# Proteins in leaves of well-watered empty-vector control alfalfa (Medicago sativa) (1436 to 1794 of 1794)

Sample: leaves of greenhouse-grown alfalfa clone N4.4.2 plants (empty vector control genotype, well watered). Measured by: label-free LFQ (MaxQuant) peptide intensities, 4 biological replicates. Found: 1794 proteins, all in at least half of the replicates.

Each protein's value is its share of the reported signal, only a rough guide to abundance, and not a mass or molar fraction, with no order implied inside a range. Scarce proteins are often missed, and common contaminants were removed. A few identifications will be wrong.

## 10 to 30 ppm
  11413174, Amine oxidase
  11420575, 3-dehydroquinate synthase, chloroplastic
  25490239, Papain family cysteine protease
  25492494, 60 kDa inner membrane protein
  25499738, Eukaryotic aspartyl protease family protein
  25500059, glycine--tRNA ligase
  MTR_7g114490, Benzyl alcohol O-benzoyltransferase

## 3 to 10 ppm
  11405188, UTP--glucose-1-phosphate uridylyltransferase
  11405533, Oxygen-evolving enhancer protein
  11406150, General regulatory factor 2
  11406496, Small nuclear ribonucleoprotein E
  11407015, ABA/WDS induced protein
  11407391, ABC transporter B family protein
  11407510, glutamate--tRNA ligase
  11407823, ABC1 family kinase
  11407982, Major intrinsic protein (MIP) family transporter
  11408305, Major intrinsic protein (MIP) family transporter
  11409629, GTP-binding elongation factor Tu family protein
  11409799, Chaperone DnaJ-domain protein
  11409872, Proteasome subunit alpha type
  11409927, glutathione transferase
  11409958, Carboxypeptidase
  11410040, Mog1/PsbP/DUF1795-like photosystem II reaction center PsbP family protein
  11410091, GT1
  11410288, 4-hydroxy-4-methyl-2-oxoglutarate aldolase
  11410513, Arsenical pump-driving ATPase-like protein
  11411563, Putative acyl-lipid Delta(12)-acetylenase
  11412180, LRR ribonuclease inhibitor domain protein
  11413023, CCT-theta
  11414473, RNA-binding KH domain protein
  11414500, glutamate dehydrogenase [NAD(P)(+)]
  11414836, alpha-amylase
  11414886, Cytochrome c oxidase subunit 5C
  11415557, Synechocystis YCF37
  11415940, GAMYB-binding protein
  11416007, Putative small GTPase superfamily, P-loop containing nucleoside triphosphate hydrolase
  11416218, Pathogenesis-related protein bet V I family protein
  11416822, Ribosomal protein S6
  11416848, 40S ribosomal protein S25
  11417023, Dynamin-like protein 1E
  11417820, Chorismate synthase
  11418115, Proteasome subunit beta
  11418335, Mevalonate/galactokinase family protein
  11418456, Heavy metal transport/detoxification superfamily protein
  11418577, High chlorophyll fluorescence 153 protein
  11419010, Splicing factor 3B subunit 4
  11419675, Isocitrate dehydrogenase [NADP]
  11419834, 3-dehydroquinate synthase
  11420002, RNA helicase
  11420731, Putative Snf7 family protein
  11420807, Small nuclear ribonucleoprotein Sm D1
  11420905, T-complex protein 1 subunit eta
  11420995, Molecular chaperone Hsp40/DnaJ family protein
  11421057, Emp24/gp25L/p24 family protein
  11421237, Putative chaperonin Cpn60/TCP-1 family, groEL-like apical domain, groEL-like equatorial
  11421373, T-complex protein 1 subunit beta
  11421452, Late embryogenesis abundant protein
  11421510, Phosphotransferase
  11421860, Riboflavin kinase/fmn hydrolase
  11421955, Calmodulin-binding protein
  11422665, Glycoside hydrolase family 18 protein
  11423198, Putative nucleotide-binding alpha-beta plait domain-containing protein
  11423209, argininosuccinate lyase
  11423221, Uroporphyrinogen-III synthase
  11423262, RNA helicase
  11423396, Putative SOUL heme-binding protein
  11423993, DUF1499 family protein
  11424230, DNA-binding storekeeper protein-related transcriptional regulator, putative
  11424245, NADPH-dependent quinone oxidoreductase
  11424724, NADPH--cytochrome P450 reductase
  11425110, Tubulin beta chain
  11425675, 26S proteasome non-ATPase regulatory subunit-like protein
  11425771, Putative 5'-nucleotidase
  11425894, Alba DNA/RNA-binding protein
  11426025, Glucose-6-phosphate isomerase
  11426139, GTP cyclohydrolase II
  11426203, Plant/MXC17-8 protein
  11426328, Embryonic abundant-like protein
  11426593, Acetolactate synthase, small subunit
  11426813, Phosphate-responsive 1 family protein
  11427313, ER membrane protein complex subunit-like protein
  11428414, AP complex subunit sigma
  11428874, Xylulose kinase
  11429175, Aicarft/IMPCHase bienzyme family protein
  11429359, ABC-type transport system protein
  11429414, diaminopimelate decarboxylase
  11429551, Cytochrome P450 family monooxygenase
  11429899, RNA helicase
  11430135, Palmitoyl protein thioesterase family protein
  11430310, Histone H3
  11430578, Aldo/keto reductase family oxidoreductase
  11430877, Defensin MtDef4.2
  11431021, Putative S-adenosyl-L-methionine-dependent methyltransferase
  11431046, Leucine aminopeptidase
  11431678, Agenet domain protein
  11432004, Proteasome subunit beta
  11432610, non-specific serine/threonine protein kinase
  11432729, Aldo/keto reductase family oxidoreductase
  11433412, Eukaryotic translation initiation factor 3 subunit A
  11433435, 60S ribosomal L28-like protein
  11433583, Plant invertase/pectin methylesterase inhibitor
  11433745, Fe-S cluster assembly factor HCF101, chloroplastic
  11434024, Actin-binding calponin-like (CH) domain protein
  11434194, Putative rubredoxin-type
  11435218, RuvB-like helicase
  11435567, Putative tripeptidyl-peptidase II
  11435958, beta-glucosidase
  11436464, fructokinase
  11436930, Phosphomannomutase
  11437005, aminocyclopropanecarboxylate oxidase
  11437561, Glutathione peroxidase
  11437846, Protoporphyrinogen oxidase
  11438075, Phosphoglycerate mutase
  11438275, Photosystem II 5 kDa protein
  11439760, Ribosomal protein L7Ae/L30e/S12e/Gadd45 family protein
  11439915, 26S proteasome non-ATPase regulatory subunit 3
  11440476, Glutamyl-tRNA(Gln) amidotransferase subunit A, chloroplastic/mitochondrial
  11441005, Aldehyde dehydrogenase
  11441325, RALF-like protein
  11441561, Putative soyasaponin III rhamnosyltransferase
  11441578, Putative cucumisin
  11441860, Chromatin remodeling factor, putative
  11442032, GDP-L-fucose synthase
  11442229, Lamin-B receptor of tudor domain protein
  11442924, 60S ribosomal protein L38A
  11443216, Fiber protein Fb15
  11443601, lysine--tRNA ligase
  11443624, Pre-mRNA-processing protein 40C
  11443938, Putative purine-rich element binding protein family
  11444035, Short-chain dehydrogenase/reductase
  11444223, Putative nucleotide-binding alpha-beta plait domain-containing protein
  11444467, Pantothenate kinase
  11444562, Heterogeneous nuclear ribonucleoprotein
  11444747, Adenylosuccinate lyase
  11444866, Enhancer of mRNA-decapping-like protein
  11444997, S-adenosylmethionine synthase
  11445086, PLC-like phosphodiesterase superfamily protein
  11445215, Histidine triad (HIT) protein
  11445240, Albumin-2 protein
  11445274, 60S ribosomal L6-like protein
  11445630, DUF642 family protein
  11446065, Nucleic acid-binding, OB-fold-like protein
  11446204, Glutathione S-transferase-like protein
  11446238, Mitogen-activated protein kinase
  11446401, Putative polyribonucleotide nucleotidyltransferase
  11446437, Thioredoxin
  11446804, T-complex protein 1 subunit gamma
  25479998, CDGSH iron-sulfur domain protein
  25481145, Alpha/beta hydrolase family protein
  25482152, FACT complex subunit SSRP1
  25482251, ENTH/VHS/GAT family protein
  25482489, nicotinate-nucleotide diphosphorylase (carboxylating)
  25483514, Helicase
  25483747, Histidine--tRNA ligase, cytoplasmic
  25484049, Riboflavin synthase
  25484382, Thionin-like protein
  25484619, Plant/MNJ8-150 protein
  25485064, Heavy metal-associated domain protein, putative
  25485314, Pre-mRNA-processing 40A-like protein
  25485378, Uncharacterized protein
  25485505, Alpha-glucosidase
  25485524, Serine/threonine protein phosphatase 2A regulatory subunit A
  25485606, NADH dehydrogenase [ubiquinone] 1 beta subcomplex subunit 7
  25485755, Pollen protein Ole E I-like protein
  25486173, Lactoylglutathione lyase
  25487308, protein-serine/threonine phosphatase
  25489280, Pro-apoptotic serine protease NMA111
  25489412, Acetyl-CoA carboxylase
  25489841, Alpha-galactosidase
  25490205, ornithine carbamoyltransferase
  25491147, Ripening-regulated protein
  25491322, Peptide deformylase
  25491555, uracil phosphoribosyltransferase
  25492378, Putative Snf7 family protein
  25492393, Lactoylglutathione lyase
  25492406, ABC transporter family protein
  25492521, Mitochondrial import inner membrane translocase subunit
  25493275, SKIP interacting protein
  25493422, Putative peptide-N(4)-(N-acetyl-beta-glucosaminyl)asparagine amidase
  25493628, Copper ion-binding protein, putative
  25494223, Valacyclovir hydrolase, putative
  25495271, phosphoribosylformylglycinamidine synthase
  25495758, Proteasome subunit alpha type
  25497124, Putative Band 7 domain-containing protein
  25497598, UDP-arabinopyranose mutase
  25498021, monodehydroascorbate reductase (NADH)
  25498844, Serine/Threonine kinase domain protein
  25498920, Cytochrome c, monohaem
  25499585, Flavin-containing monooxygenase
  25499723, Putative translational activator Gcn1, TOG domain-containing protein
  25500026, Glycosyltransferase
  25500097, Lysine--tRNA ligase
  25500908, Calcium-dependent lipid-binding (CaLB domain) family protein
  25501368, 1,4-dihydroxy-2-naphthoyl-CoA synthase
  25501710, Small nuclear ribonucleoprotein-associated protein
  25501907, Large ribosomal subunit protein uL29c
  25502104, monodehydroascorbate reductase (NADH)
  25502185, Uncharacterized protein
  25502214, Glutaredoxin (GRX) family protein
  25502459, Peptide-methionine (R)-S-oxide reductase
  5333113, Small ribosomal subunit protein uS3c
  MTR_0025s0060, tripeptidyl-peptidase II
  MTR_0590s0010, glucose-6-phosphate dehydrogenase (NADP(+))
  MTR_1g072740, Pre-mRNA-processing factor 17
  MTR_1g073000, Polyadenylate-binding protein II
  MTR_1g086230, non-specific serine/threonine protein kinase
  MTR_1g087440, CTP synthase
  MTR_2g005610, Eukaryotic translation initiation factor 3 subunit C
  MTR_2g009690, Dynamin 3A-like protein
  MTR_2g030630, Translocon outer complex protein
  MTR_2g034040, Phytochrome protein B
  MTR_2g040160, Animal HSPA9 nucleotide-binding domain protein
  MTR_2g087550, Large ribosomal subunit protein uL14c
  MTR_2g099465, chitinase
  MTR_2g436030, Acyl-CoA dehydrogenase
  MTR_3g010000, Photosystem I reaction center subunit V, chloroplastic
  MTR_3g084830, Phytoene dehydrogenase
  MTR_3g118390, chitinase
  MTR_5g005100, Vacuolar-sorting receptor-like protein
  MTR_6g053730, 60S ribosomal protein L36
  MTR_7g009550, Vacuolar H+ ATPase V0 sector, subunit D
  MTR_7g069610, BAG family molecular chaperone regulator
  MTR_7g113680, Nuclear transcription factor Y protein
  MTR_8g015200, non-specific serine/threonine protein kinase
  MTR_8g091480, Inner membrane protein
  rps19, Small ribosomal subunit protein uS19c
  SEOb, Putative sieve element occlusion

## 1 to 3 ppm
  11405190, U1 small nuclear ribonucleoprotein 70 kDa
  11407588, 26S proteasome non-ATPase regulatory subunit 1 homolog
  11409733, Microfibrillar-associated-like protein
  11410363, Biotin/lipoyl attachment domain protein
  11411169, Putative splicing factor 3A subunit 1
  11412290, Putative 2-methylene-furan-3-one reductase
  11416129, UDP-sulfoquinovose synthase
  11418018, 16S rRNA processing protein RimM
  11418697, Putative transcription factor WD40-like family
  11419319, Kunitz type trypsin inhibitor / miraculin
  11419735, Ornithine cyclodeaminase/mu-crystallin
  11420491, NDH-dependent cyclic electron flow protein
  11420973, AKAP7 2'5' RNA ligase-like domain protein
  11421377, Appr-1-P processing enzyme family protein
  11421435, Molybdopterin biosynthesis protein CNX1
  11421544, DnaJ heat shock amino-terminal domain protein, putative
  11422858, Uncharacterized protein
  11423941, Delta(3)-Delta(2)-enoyl-CoA isomerase
  11424595, Tryptophan synthase
  11426097, Long-chain-fatty-acid--CoA ligase
  11427259, Elongation factor P (EF-P), putative
  11427367, peptidylprolyl isomerase
  11427620, Eukaryotic peptide chain release factor subunit 1-3
  11428347, Putative transcription factor interactor and regulator LisH family
  11434201, Aldo/keto reductase family oxidoreductase
  11434280, dihydropyrimidinase
  11435283, Putative universal stress protein A
  11437353, threonine--tRNA ligase
  11438073, 1-deoxy-D-xylulose-5-phosphate reductoisomerase
  11438755, Glutaredoxin C4
  11441271, Homeobox domain protein
  11441678, Calcium-dependent lipid-binding (CaLB domain) family protein
  11441773, Muniscin carboxy-terminal mu-like domain protein
  11442133, Putative metallo-beta-lactamase
  11442328, Putative Red chlorophyll catabolite reductase
  11442573, Aldehyde dehydrogenase 1
  11443205, aldehyde dehydrogenase (NAD(+))
  11443259, Putative carboxynorspermidine synthase
  11445289, Citrate synthase
  11445727, Ferredoxin--nitrite reductase, chloroplastic
  11446253, acid phosphatase
  25481694, Glycoside hydrolase family 18 protein
  25482557, DUF7734 domain-containing protein
  25483590, RNA recognition motif
  25483767, 40S ribosomal protein S17
  25484261, 60S ribosomal L21-like protein
  25484462, Ion channel pollux-like protein
  25484786, DegP protease
  25485738, 60S ribosomal L35-like protein
  25486162, starch synthase
  25487039, Glutathione S-transferase
  25487595, Putative vesicle-associated membrane-protein-associated protein
  25489534, Putative Rhodanese-like domain-containing protein
  25489573, Mannose-1-phosphate guanyltransferase
  25490671, Serine/threonine-protein phosphatase 5
  25492017, Beta-amylase
  25492247, Short-chain dehydrogenase/reductase
  25493057, Putative small GTPase superfamily, P-loop containing nucleoside triphosphate hydrolase
  25493539, Ozone-responsive stress-like protein
  25493558, Putative small GTPase superfamily, P-loop containing nucleoside triphosphate hydrolase
  25493682, protein-L-isoaspartate(D-aspartate) O-methyltransferase
  25495093, 2-hydroxyacyl-CoA lyase
  25496859, Protein phosphatase PP2A regulatory subunit A
  25497517, Carboxypeptidase
  25500207, Alpha/beta fold hydrolase
  25500333, Putative sterile alpha motif/pointed domain-containing protein
  25500393, Putative ubiquitin-conjugating enzyme/RWD
  25501145, Polyketide cyclase/dehydrase and lipid transporter
  25502197, Dynamin-like protein 1E
  MTR_1g114520, anthranilate synthase
  MTR_1g115230, Prolyl endopeptidase
  MTR_2g007000, RNA helicase
  MTR_2g012810, LisH and RanBPM domain protein
  MTR_3g011510, Putative transcription factor C2H2 family
  MTR_3g088780, Wall-associated receptor kinase-like protein
  MTR_4g071040, Essential protein Yae1, amino-terminal protein
  MTR_5g077610, phenylalanine--tRNA ligase
  MTR_6g004180, Putative U2A'/phosphoprotein 32 family A
  MTR_7g045280, Structural constituent of nuclear pore protein, putative
  MTR_7g082640, Lipid transfer protein
  MTR_7g092810, TBCC domain-containing protein 1
  MTR_8g468530, E2 ubiquitin-conjugating enzyme
  P5CS3, Delta-1-pyrroline-5-carboxylate synthase
  PAP1, Purple acid phosphatase
  psbF, Cytochrome b559 subunit beta

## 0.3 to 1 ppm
  11406810, Aldo/keto reductase family oxidoreductase
  11407606, Aspartic proteinase nepenthesin-like protein
  11409968, asparagine--tRNA ligase
  11413544, Small ribosomal subunit protein bS20c
  11421235, GDSL-like lipase/acylhydrolase
  11421495, Putative RAB6-interacting golgin
  11421678, SPFH domain/band 7 family protein
  11426052, RNA-binding LUC7-like protein
  11427815, Putative beta-lactamase transcription factor MYB family
  11429919, 60S ribosomal L34-like protein
  11431277, Peptidoglycan-binding domain protein
  11432258, Histone H2A
  11434404, Homoserine kinase
  11435356, Dihydroflavonol 4-reductase-like protein
  11436521, phospholipase A2
  11437391, Pre-mRNA-splicing factor ISY1
  11441953, 40S ribosomal protein S20-2
  11441958, Proteasome subunit beta
  11445705, Alpha-1,4 glucan phosphorylase
  25483369, C-terminal processing peptidase
  25484247, Dolichyl-diphosphooligosaccharide--protein glycosyltransferase subunit 2
  25484635, Chitinase / Hevein / PR-4 / Wheatwin2
  25485490, 50S ribosomal protein L15
  25486575, Sucrose synthase
  25487765, Transcription factor GTE4-like protein
  25488848, Nucleosome/chromatin assembly factor group protein
  25492568, GTPase Der
  25492969, non-specific serine/threonine protein kinase
  25494185, Stress responsive A/B barrel domain protein
  25499934, acetylornithine transaminase
  25500241, 5-hydroxyisourate hydrolase
  MTR_2g010540, Putative S-adenosyl-L-methionine-dependent methyltransferase
  MTR_2g067660, Succinate-semialdehyde dehydrogenase
  MTR_4g114410, DUF3119 family protein
  MTR_6g060570, phosphopyruvate hydratase
  MTR_8g064170, aldehyde dehydrogenase (NAD(+))
  rps15, 30S ribosomal protein S15

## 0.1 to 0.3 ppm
  11419878, Eukaryotic translation initiation factor 4G-like protein
  11421963, SART-1 family protein
  11425151, 60S ribosomal protein L26-1
  11434169, ATP-dependent Clp protease proteolytic subunit
  11442359, Biotin carboxyl carrier protein of acetyl-CoA carboxylase
  25485040, Putative PH domain-containing protein
  25489521, peptide-methionine (S)-S-oxide reductase
  MtN5, Lipid transfer protein
  MTR_5g011340, Subtilisin-like serine protease

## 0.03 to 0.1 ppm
  25500066, Plastocyanin-like domain protein